# Structural maintenance of chromosomes protein 6 (SMC6) in Saccharomyces cerevisiae

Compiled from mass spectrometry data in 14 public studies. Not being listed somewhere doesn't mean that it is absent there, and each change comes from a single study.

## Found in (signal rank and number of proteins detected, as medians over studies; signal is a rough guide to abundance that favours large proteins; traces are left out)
- cultured cells [rank 2200 of 3900 (10 studies, middle half 2200 to 2400)]

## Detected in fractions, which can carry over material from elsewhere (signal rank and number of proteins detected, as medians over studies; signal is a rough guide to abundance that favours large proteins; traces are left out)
- cultured cells, chromatin [rank 480 of 4600 (1 study)]
- cultured cells, nucleus [rank 940 of 3400 (1 study)]

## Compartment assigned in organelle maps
- nucleus [yeast cells]

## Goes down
- Saccharomyces cerevisiae BY4741 yeast cells; spe1 deletion vs wild type, both under 6 h nitrogen starvation: quantified only in wild type (n=4)
- clarified lysate of Saccharomyces cerevisiae BY4742 cells from log-phase culture; desiccated and rehydrated soluble fraction vs total lysate: 1.6x (n=3)